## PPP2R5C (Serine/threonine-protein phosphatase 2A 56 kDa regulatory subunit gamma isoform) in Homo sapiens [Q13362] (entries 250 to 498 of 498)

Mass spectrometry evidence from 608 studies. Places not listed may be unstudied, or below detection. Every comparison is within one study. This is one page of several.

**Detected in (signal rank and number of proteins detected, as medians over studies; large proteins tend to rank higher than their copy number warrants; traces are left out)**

• SNU-423 cells | no. 3400 of 6600 (1 study)
• memory T cells | no. 3100 of 5500 (1 study)
• KG-1a cells | no. 3200 of 6000 (1 study)
• pluripotent stem cell-derived neurons | no. 2700 of 4100 (1 study)
• cancer-associated fibroblasts | no. 3400 of 6700 (2 studies, 2700 to 4200)
• synovial membrane | no. 3500 of 7000 (1 study)
• A375 cells | no. 3300 of 6200 (8 studies, middle half 2600 to 4200)
• mature monocyte-derived dendritic cells (Homo sapiens with human herpesvirus 2) | no. 2600 of 3800 (1 study)
• SUM159PT cells | no. 3400 of 6400 (3 studies, 3200 to 3900)
• AML cells | no. 3400 of 6600 (1 study)
• aortic endothelial cells | no. 3900 of 8600 (1 study)
• interventricular septum | no. 3100 of 5400 (1 study)
• CD4+ CAR-T cells | no. 3000 of 5100 (1 study)
• colon goblet cells | no. 3500 of 6800 (1 study)
• LNCaP AI cells | no. 3500 of 6700 (1 study)
• LP-1 cells | no. 3800 of 8100 (1 study)
• kidney endothelial cells | no. 3900 of 8500 (1 study)
• GSC456 glioblastoma stem cells | no. 3600 of 7000 (1 study)
• 143B cells | no. 2900 of 4500 (1 study)
• BT40 cells | no. 2900 of 4600 (1 study)
• peripheral blood leukemia cells | no. 3200 of 5600 (2 studies, 3100 to 3300)
• Ishikawa cells | no. 2700 of 3900 (1 study)
• skin fibroblasts | no. 2900 of 4500 (3 studies, 2600 to 5400)
• heart | no. 2800 of 4300 (2 studies, 2700 to 3000)
• cerebral organoids | no. 3400 of 6100 (4 studies, 2100 to 4500)
• PLB-985 cells | no. 3300 of 5900 (1 study)
• MV4-11 cells | no. 3600 of 7000 (4 studies, 1600 to 3900)
• OCI-AML3 cells | no. 3400 of 6000 (1 study)
• KM12L4a cells | no. 3300 of 5600 (1 study)
• cortical organoids | no. 3000 of 4700 (2 studies, 2100 to 3900)
• WaGa cells (Homo sapiens with Merkel cell polyomavirus) | no. 2800 of 4200 (1 study)
• OPM-2 cells | no. 3900 of 8100 (1 study)
• KBM-7 cells | no. 3800 of 7500 (1 study)
• lung endothelial cells | no. 4000 of 8500 (1 study)
• SW1463 cells | no. 4000 of 8600 (1 study)
• liver endothelial cells | no. 4000 of 8400 (1 study)
• Calu-3 cells (Homo sapiens with Severe acute respiratory syndrome coronavirus 2) | no. 3800 of 7400 (3 studies, 3300 to 4700)
• SET-2 cells | no. 3400 of 5900 (1 study)
• SK-N-BE(2)-C cells | no. 3000 of 4700 (1 study)
• COR-L24 cells | no. 4100 of 8500 (1 study)
• cultured cancer cells | no. 4000 of 8300 (1 study)
• iPSC-derived cardiomyocyte differentiation culture | no. 2900 of 4400 (1 study)
• MRC-5 cells (Homo sapiens with Simian adenovirus Y25 with Severe acute respiratory syndrome coronavirus 2) | no. 3400 of 5900 (1 study)
• HEK293T cells (Homo sapiens with Severe acute respiratory syndrome coronavirus 2) | no. 3200 of 5200 (1 study)
• A549-hACE2 cells (Homo sapiens with Severe acute respiratory syndrome coronavirus 2) | no. 3600 of 6700 (1 study)
• HCT-15 cells | no. 3300 of 5400 (1 study)
• iPSC-derived neuronal cells | no. 3900 of 7600 (1 study)
• KM12SM cells | no. 3600 of 6700 (1 study)
• CaOV3 cells | no. 3200 of 5000 (1 study)
• EOL-1 cells | no. 3400 of 5900 (1 study)
• SD-1 cells | no. 3400 of 5700 (1 study)
• placenta barrier model | no. 3700 of 7000 (1 study)
• A549-hACE2 cells | no. 3700 of 6700 (1 study)
• NCI-H929 cells | no. 4100 of 8500 (1 study)
• SNU-C5 cells (Homo sapiens with Escherichia coli) | no. 4300 of 9100 (1 study)
• breast | no. 3900 of 7300 (1 study)
• RKO cells | no. 3800 of 7100 (4 studies, 840 to 4600)
• HFFF-TERT fibroblasts (Homo sapiens with Human betaherpesvirus 5) | no. 3800 of 7000 (2 studies, 3000 to 4600)
• Huh7 cells | no. 3800 of 7300 (8 studies, middle half 2800 to 4500)
• pancreatic tumor | no. 4100 of 8200 (2 studies, 3500 to 4700)
• Hep3B2.1-7 cells | no. 3700 of 6600 (1 study)
• MDA-MB-468 cells | no. 4300 of 8800 (2 studies, 3800 to 4700)
• OCI-AML5 cells | no. 3500 of 5900 (1 study)
• peripheral blood mononuclear cells | no. 3600 of 6100 (4 studies, 3200 to 4400)
• CD8+ CAR-T cells | no. 3700 of 6400 (1 study)
• iPSC-derived midbrain dopaminergic neurons | no. 3800 of 6800 (2 studies, 2900 to 4700)
• cervical squamous cell carcinoma cells | no. 3700 of 6300 (1 study)
• NB4 cells | no. 3600 of 6000 (1 study)
• cardiac endothelial cells | no. 4200 of 8400 (1 study)
• SKOV3-IP1 cells | no. 3700 of 6300 (1 study)
• colorectal tumor | no. 4100 of 8000 (2 studies, 3700 to 4500)
• SU.86.86 cells | no. 4100 of 7900 (1 study)
• KG-1 cells | no. 3600 of 6000 (1 study)
• Kasumi-1 cells | no. 3300 of 5000 (2 studies, 2900 to 3700)
• kidney tubular epithelial cells | no. 4500 of 9200 (1 study)
• peripheral blood AML blasts | no. 3500 of 5500 (1 study)
• bone marrow plasma cells | no. 3300 of 4900 (2 studies, 2400 to 4200)
• SIG-M5 cells | no. 3600 of 5800 (1 study)
• Caco-2 cells | no. 3800 of 6800 (3 studies, 1500 to 4200)
• A-498 cells | no. 4000 of 7400 (1 study)
• SW620 cells | no. 3800 of 6800 (3 studies, 2600 to 5200)
• HFF-1 cells (Homo sapiens with Human betaherpesvirus 5) | no. 3300 of 5100 (1 study)
• synovial fibroblasts | no. 3600 of 6000 (1 study)
• Caco-2 cells (Homo sapiens with Severe acute respiratory syndrome coronavirus 2) | no. 3600 of 5900 (2 studies, 3000 to 4300)
• HCT116 cells | no. 3900 of 7000 (10 studies, middle half 3600 to 4300)
• ES-2 cells | no. 3300 of 4800 (1 study)
• blood outgrowth endothelial cells | no. 4300 of 8300 (1 study)
• intestinal organoid monolayers (Homo sapiens with microbial community) | no. 3800 of 6300 (1 study)
• SNU-C5 cells | no. 4200 of 8000 (1 study)
• bronchial epithelial cells (Homo sapiens with Severe acute respiratory syndrome-related coronavirus) | no. 3500 of 5400 (1 study)
• cultured breast cell line | no. 3900 of 6900 (1 study)
• 1BR3-hTERT cells | no. 4100 of 7400 (1 study)
• 1321N1 cells | no. 4900 of 11000 (1 study)
• N/TERT keratinocytes | no. 3300 of 4700 (1 study)
• Calu-3 cells | no. 4100 of 7400 (2 studies, 3300 to 5000)
• HPAC cells | no. 3700 of 6100 (1 study)
• HFFF-TERT fibroblasts (Homo sapiens with human cytomegalovirus) | no. 4100 of 7300 (1 study)
• ML-2 cells | no. 3600 of 5800 (1 study)
• U-937 cells | no. 3900 of 6500 (2 studies, 3400 to 4400)
• ME-1 cells | no. 3600 of 5800 (1 study)
• pancreatic islets | no. 4000 of 6900 (1 study)
• GP2d cells | no. 3800 of 6200 (1 study)
• PNT1A cells | no. 3500 of 5300 (1 study)
• PL-21 cells | no. 3700 of 5700 (1 study)
• iPSC-derived retinal pigment epithelium | no. 4200 of 7600 (1 study)
• HT-1080 cells | no. 4400 of 8200 (1 study)
• MM.1S cells | no. 3900 of 6400 (4 studies, 3500 to 4900)
• A549-ACE2 cells | no. 3700 of 5700 (1 study)
• KM12C cells | no. 4000 of 6800 (1 study)
• Ewing sarcoma cells | no. 4200 of 7300 (1 study)
• CD4+CCR6+ T cells | no. 3500 of 5000 (1 study)
• OVCAR-8 cells | no. 3800 of 6000 (1 study)
• pluripotent stem cells | no. 3700 of 5600 (1 study)
• microglia | no. 4200 of 7200 (1 study)
• bone marrow mesenchymal stromal cells | no. 3800 of 5800 (1 study)
• MFM223 and MDA-MB-231 cells | no. 4100 of 6900 (1 study)
• JJN-3 cells | no. 4500 of 8400 (1 study)
• lentoid bodies | no. 4600 of 8700 (1 study)
• CD34+ hematopoietic stem/progenitor cells | no. 4200 of 7000 (1 study)
• SKM-1 cells | no. 3900 of 6000 (1 study)
• SK-N-BE(2) cells | no. 4100 of 6800 (2 studies, 3700 to 4500)
• monocyte-derived macrophages | no. 3800 of 5800 (3 studies, 2200 to 4100)
• U251 cells | no. 3600 of 5200 (1 study)
• cancer cell lines | no. 4100 of 6600 (1 study)
• LS180 cells | no. 5300 of 11000 (1 study)
• TT cells | no. 4500 of 8100 (1 study)
• LX-2 cells | no. 4300 of 7300 (2 studies, 4200 to 4500)
• HaCaT cells (Homo sapiens with Human alphaherpesvirus 1) | no. 3900 of 5800 (1 study)
• BT-549 cells | no. 4300 of 7000 (3 studies, 1800 to 4600)
• tumor pericytes | no. 3800 of 5600 (1 study)
• A549-ACE2 cells (Homo sapiens with Severe acute respiratory syndrome-related coronavirus) | no. 3900 of 5700 (1 study)
• myocardium | no. 4000 of 6000 (1 study)
• gastric cancer cell lines | no. 4400 of 7500 (1 study)
• exocrine pancreas | no. 4200 of 6700 (1 study)
• HL-60 cells | no. 3900 of 5700 (1 study)
• GAMG cells | no. 4300 of 7000 (2 studies)
• differentiated neural progenitor cells | no. 4000 of 5900 (1 study)
• MDA-MB-231-LM2 cells | no. 3900 of 5600 (1 study)
• HEL92.1.7 cells | no. 4000 of 5800 (1 study)
• A549-ACE2 cells (Homo sapiens with Severe acute respiratory syndrome coronavirus 2) | no. 3900 of 5700 (1 study)
• SK-MEL-28 cells | no. 5500 of 11000 (1 study)
• liver | no. 4100 of 6000 (3 studies, 3300 to 4900)
• fibroblasts (Homo sapiens with human cytomegalovirus) | no. 4300 of 6600 (1 study)
• enteroids | no. 4300 of 6300 (1 study)
• pancreatic neuroendocrine neoplasm | no. 4500 of 7000 (1 study)
• retinal pigment epithelium | no. 4600 of 7100 (1 study)
• MD55A3 cells | no. 4800 of 7700 (1 study)
• cardiac organoids | no. 4400 of 6600 (1 study)
• U1 cells (Homo sapiens with Human immunodeficiency virus 1) | no. 4400 of 6400 (1 study)
• T-ALL cells | no. 4800 of 7500 (1 study)
• D283 Med cells | no. 5500 of 9600 (1 study)
• embryonic stem cells | no. 4800 of 7200 (5 studies, 3400 to 5600)
• N/TERT-1 keratinocytes | no. 4800 of 6900 (1 study)
• Merkel cell carcinoma xenograft tumor (Homo sapiens with Mus musculus) | no. 6100 of 11000 (1 study)
• mammary xenograft tumor (Homo sapiens with Mus musculus) | no. 5400 of 8100 (1 study)
• foreskin fibroblasts | no. 5700 of 9000 (1 study)
• RC-K8 cells | no. 5400 of 7800 (1 study)
• embryoid bodies | no. 6600 of 9500 (1 study)

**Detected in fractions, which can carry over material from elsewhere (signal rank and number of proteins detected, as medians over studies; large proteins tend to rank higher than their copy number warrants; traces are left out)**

• MT-2 cells, extracellular vesicles (Homo sapiens with human T-lymphotropic virus 1) | no. 160 of 570 (1 study)
• SHEP21N cells, membranes | no. 720 of 3200 (1 study)
• BLaER1 cells, chromatin | no. 1400 of 4800 (1 study)
• engineered vascular tissue, soluble extract | no. 2400 of 8100 (1 study)

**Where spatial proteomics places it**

• cytosol, including cytoskeleton (UniProt gives nucleus and chromosome) | HCC827 cells, NCI-H322 cells, U251 cells

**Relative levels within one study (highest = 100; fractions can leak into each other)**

• RS4;11 cells 100, MM6 cells 32, Mono-Mac-6 cells 28, UT-7 cells 24, down to HEL92.1.7 cells 12
• G-361 cells 100, SH-4 cells 85, SK-MEL-3 cells 84, RPMI-7951 cells 79, down to SK-MEL-1 cells 32
• SEM cells 100, BE-13 cells 26, CCRF-CEM cells 19, MN-60 cells 16, down to KARPAS-45 cells 8
• SNU-387 cells 100, HLE cells 67, HLF cells 66, SNU-182 cells 64, down to HuH-1 cells 27
• NCI-H2030 cells 100, MCF7 cells 80, BLM cells 80, SK-MEL-147 cells 68, down to A431 cells 44
• SW1990 cells 100, AsPC-1 cells 62, HPAC cells 41, MIA PaCa-2 cells 37, down to Panc 10.05 cells 3
• SNU-387 cells 100, HLE cells 68, HLF cells 67, SNU-182 cells 65, down to HuH-1 cells 27

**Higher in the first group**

• surgically resected breast tissue from patients with triple-negative breast cancer | triple-negative breast tumor vs matched adjacent non-tumor tissue | 2.2x (n=9)
• primary normal human bronchial epithelial cells (NHBE) grown in culture | SARS-CoV infection vs mock, both vehicle-treated | 2.8x (n=6)
• 10-week cortical organoids differentiated from human induced pluripotent stem cells vs human induced pluripotent stem cells (UCLiOO017-A-1 line) | cortical organoids (IDMA medium) vs undifferentiated iPSCs | 3.6x (n=3)
• 10-week cortical organoids differentiated from human induced pluripotent stem cells vs human induced pluripotent stem cells (UCLiOO017-A-1 line) | cortical organoids (BrainPhys medium) vs undifferentiated iPSCs | 3.8x (n=3)
• human HEK293 cells grown on galactose medium | HA-tagged Orf9b expression vs mock, in wild-type cells | quantified only in WT Orf9b (n=4)
• human HL-60 acute myeloid leukemia cells | venetoclax-azacitidine resistant subline vs parental | quantified only in resistant (n=4)
• H9 human embryonic stem cells differentiating into induced neurons by NGN2 induction | day 8 vs day 0 of neuronal differentiation | 1.6x (n=2)
• H9 human embryonic stem cells differentiating into induced neurons by NGN2 induction | day 10 vs day 0 of neuronal differentiation | 1.7x (n=2)
• H9 human embryonic stem cells differentiating into induced neurons by NGN2 induction | day 12 vs day 0 of neuronal differentiation | 1.6x (n=2)
• human iPSC-derived cells carrying doxycycline-inducible NGN2, cultured feeder-free | day 7 of neuronal induction vs undifferentiated iPSCs | 1.7x (n=3)
• human iPSC-derived cells carrying doxycycline-inducible NGN2, cultured feeder-free | day 14 of neuronal induction vs undifferentiated iPSCs | 1.9x (n=3)
• human KOLF2.1J iPSCs differentiated into neurons in culture | day 3 of neuronal differentiation vs undifferentiated iPSCs | 1.6x (n=5)
• human KOLF2.1J iPSCs differentiated into neurons in culture | day 10 of neuronal differentiation vs undifferentiated iPSCs | 1.7x (n=5)
• human KOLF2.1J iPSCs differentiated into neurons in culture | day 14 of neuronal differentiation vs undifferentiated iPSCs | 2x (n=5)
• human KOLF2.1J iPSCs differentiated into neurons in culture | day 21 of neuronal differentiation vs undifferentiated iPSCs | 1.6x (n=5)
• human NGN3-inducible iPSC-derived neurons (NGN3m line) differentiated in culture | day 3 vs day 0 of doxycycline-induced NGN3 differentiation | 1.7x (n=3)
• human NGN3-inducible iPSC-derived neurons (NGN3m line) differentiated in culture | day 5 vs day 0 of doxycycline-induced NGN3 differentiation | 2.1x (n=3)
• human MDA-MB-231 breast cancer cells vs human MCF-10A breast epithelial cells | MDA-MB-231 triple-negative breast cancer cells vs non-tumorigenic MCF-10A cells | 4.2x (n=9)
• human RD embryonal rhabdomyosarcoma cells | STAU1 knockdown vs control | 2x (n=3)
• human SH-SY5Y neuroblastoma cells | differentiated vs undifferentiated, wild type | 2x (n=3)
• human SKOV3-IP1 ovarian cancer cells | 500 nM decitabine vs untreated | 1.5x (n=3)

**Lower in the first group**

• human 22Rv1 prostate cancer cells vs human RWPE-1 benign prostate epithelial cells | 22Rv1 prostate cancer cells vs benign RWPE-1 cells, both in MEM | 1.8x (n=3)
• human A549-ACE2 cells | tubercidin vs DMSO, SARS-CoV infected | 1.5x (n=4)
• human A549-ACE2 cells | tubercidin vs DMSO, SARS-CoV-2 infected | 1.5x (n=4)
• extracellular vesicles isolated from human amniotic fluid | term vs second trimester gestation | 1.8x (n=6)
• human CD4+ T cells infected in vitro with wild-type HIV-1 | tazemetostat vs DMSO, wild-type HIV-1 infection | 1.5x (n=6)
• frontal cortex tissue homogenates from human donors | cerebral amyloid angiopathy vs non-demented controls (Braak 0-3) | 1.5x (n=5)
• patient-derived GNS166 glioma stem cells cultured as adherent neural stem cell cultures | 5 µM FRB56 vs untreated | 1.6x (n=4)
• human HEK293 Flp-In T-REx cells | ATP5MG-tFT expression vs no fusion protein | quantified only in no fusion (n=4)
• human HT29 colorectal cancer cells | PHD2 and GSTP1 double knockout vs control | 1.5x (n=3)
• proliferative early-passage human IMR90 lung fibroblasts | serum starvation (0.01% FBS, 1 day) vs complete medium | 1.7x (n=3)
• induced hepatocytes differentiated from human iPSCs in culture vs human induced pluripotent stem cells | induced hepatocytes vs iPSCs, both control | 1.9x (n=5)
• human induced pluripotent stem cells 201B7 vs human dermal fibroblasts HDF1388 in culture | iPSC 201B7 vs parental dermal fibroblasts | 11x (n=3)
• human Ff-I01 iPSCs differentiated into hepatocyte-like cells in 2D culture | day 11 of differentiation vs day 0 iPSCs | 1.4x (n=3)
• human Ff-I01 iPSCs differentiated into hepatocyte-like cells in 2D culture | day 13 of differentiation vs day 0 iPSCs | 1.6x (n=3)
• human Ff-I01 iPSCs differentiated into hepatocyte-like cells in 2D culture | day 17 of differentiation vs day 0 iPSCs | 2.1x (n=2)
• human Ff-I01 iPSCs differentiated into hepatocyte-like cells in 2D culture | day 21 of differentiation vs day 0 iPSCs | 1.6x (n=3)
• human JeKo-1 mantle cell lymphoma cells with CRISPR activation | CTL019 CAR-T cells (3 days) vs no CAR-T cells, non-targeting control | 1.8x (n=3)
• human LNCaP prostate cancer cells vs human RWPE-1 benign prostate epithelial cells | LNCaP prostate cancer cells vs benign RWPE-1 cells, both in MEM | 1.5x (n=3)
• human LNCaP cells | compound T (48 h) vs DMSO | 1.8x (n=3)
• human MCF7 breast cancer cells | tamoxifen-resistant (TAMR) vs parental, both serum-starved and unstimulated | 1.5x (n=3)
• human MDA-MB-231 breast cancer cells | palbociclib (7 days) vs DMSO, in serum-containing medium | 1.3x (n=2)
• human MDA-MB-231 breast cancer cells | palbociclib (7 days) vs DMSO, serum-free medium for the last 24 h | 1.3x (n=3)
• human MDA-MB-231 triple-negative breast cancer cells | radioresistant vs parental (radiosensitive) | 1.8x (n=3)
• human MHH-ES-1 Ewing sarcoma cells with doxycycline-inducible EWSR1-FLI1 shRNA | doxycycline-induced EWSR1-FLI1 knockdown vs untreated | 1.6x (n=3)
• human OCI-Ly18 diffuse large B cell lymphoma cells | DOT1L inhibitor plus EZH2 inhibitor vs DMSO | 1.6x (n=4)
• pancreatic cells differentiated in vitro from human embryonic stem cell line HUES8 | day 59 duct-like organoids vs day 13 pancreatic progenitors | 1.3x (n=3)
• human PC3 prostate cancer cells vs human RWPE-1 benign prostate epithelial cells | PC3 prostate cancer cells vs benign RWPE-1 cells, both in MEM | 1.8x (n=3)
• human PC3 cells | compound T (48 h) vs DMSO | 1.7x (n=3)
• in vitro differentiated human SGBS adipocytes | 10 µM TBBPA vs DMSO (8 days) | 1.6x (n=4)
• human SH-SY5Y neuroblastoma cells | differentiation for 10 days vs undifferentiated, wild type | 2x (n=3)
• human SU-DHL-6 diffuse large B cell lymphoma cells | DOT1L inhibitor plus EZH2 inhibitor vs DMSO | 1.6x (n=4)
• in vitro stimulated primary human T cells | chronic vs acute stimulation at day 8 | 2.6x (n=3)
• PMA-differentiated human THP-1 macrophages | MVA infection (12 h) vs mock-infected (12 h) | 1.3x (n=2)
• human U251 glioblastoma cells under continuous temozolomide treatment | temozolomide for 6 days vs untreated | 1.6x (n=5)
• human WI-38 fibroblast cells | aging vs control | 1.5x

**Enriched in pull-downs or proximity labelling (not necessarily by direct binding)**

• streptavidin pull-downs of biotinylated proteins from cultured human epithelial cells expressing BioID2 constructs | BioID2-CRBN pull-down vs control | 12x (n=5)
• anti-FLAG pull-downs from human HCT116 colon cancer cells | FLAG-BAD pull-down vs empty vector pull-down | 3.5x (n=6)
• Af1521 macrodomain pull-downs from human HEK293T cells expressing YFP-PARP14 vs empty control-bead pull-downs from human HEK293T cells expressing YFP-PARP14 | Af1521 beads vs empty beads, with wild-type PARP14 expressed | quantified only in WT Af1521 (n=5, technical repeats)
• anti-FLAG pull-downs from human HEK293T cells | FLAG-USP19 pull-down vs FLAG-MXRA8 pull-down | 2.7x (n=4)
• anti-FLAG pull-downs from human HKE3 colon cancer cells | FLAG-BAD pull-down vs empty vector pull-down | 8.8x (n=6)
• FLAG-GFP tandem affinity purifications from human MCF10A cells | FLAG-GFP PPP2R1A pull-down vs FLAG-GFP alone | quantified only in MCF10A PPP2R1A (n=3)
• FLAG-GFP tandem affinity purifications from human MDA-MB-231 cells | FLAG-GFP PPP2R1A pull-down vs FLAG-GFP alone | quantified only in MDA PPP2R1A (n=3)
• streptavidin pull-downs from human cells with doxycycline-induced NRAS Q61R expression after 14 days of senescence induction | 673A-Ald probe pull-down vs DMSO no-probe control | quantified only in 673A-Ald probe (n=4)
• streptavidin pull-downs from human cells with doxycycline-induced NRAS Q61R expression after 14 days of senescence induction | 673A-MA probe pull-down vs DMSO no-probe control | quantified only in 673A-MA probe (n=4)

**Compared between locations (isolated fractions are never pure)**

• extracellular vesicles isolated by density gradient from postmortem brain tissue of individuals with Alzheimer's disease | density fraction 4 (endo-lysosomal-enriched EVs) vs fraction 1 (plasma membrane-enriched EVs) | 3.3x higher (n=8)
• cortical brain tissue of healthy adult humans | isolated cerebral vessels vs bulk cortical tissue | 4.1x lower (n=4)
• Homo sapiens | cultured fibroblasts vs cultured keratinocytes | 2.3x higher (n=5)
• Homo sapiens | HLE cells vs PH5CH hepatocytes | 1.6x higher (n=3)
• Homo sapiens iPSC-derived cortical neurons | neurites vs somata, wild-type ZNF804A | 1.8x higher (n=5)
• Homo sapiens | RKO cells vs iPSCs | 2.7x higher (n=3)
• human SW480 colorectal cancer cells | small membrane-bound remnants vs cell lysate | 1.9x higher (n=3)
• human SW620 colorectal cancer cells | small extracellular vesicles vs cell lysate | 2.1x higher (n=3)

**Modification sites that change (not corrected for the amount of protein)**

• S497 phosphorylation (Q13362): human retinal pigment epithelial cells | okadaic acid vs untreated | 1.4x higher (n=3)
• S497 phosphorylation (Q13362): differentiated human SGBS adipocytes at day 12 vs human SGBS preadipocytes | differentiated adipocytes (solvent) vs preadipocytes | quantified only in solvent (n=4)
• S497 phosphorylation (Q13362): human SW-480 colorectal adenocarcinoma cells | LB-100 (4 µM, 12 h) vs untreated | 2.3x higher (n=4)
• S526 phosphorylation (H0YJ75): human pluripotent stem cells differentiating into cerebral organoids | 4 days vs 0 min of differentiation | 1.8x higher (n=4)
• S526 phosphorylation (H0YJ75): human pluripotent stem cells differentiating into cerebral organoids | 8 days vs 0 min of differentiation | 2.5x higher (n=4)
• T385 phosphorylation (Q13362): human ML-1 cells | 10% serum (10 min) vs untreated | 8.6x lower (n=4)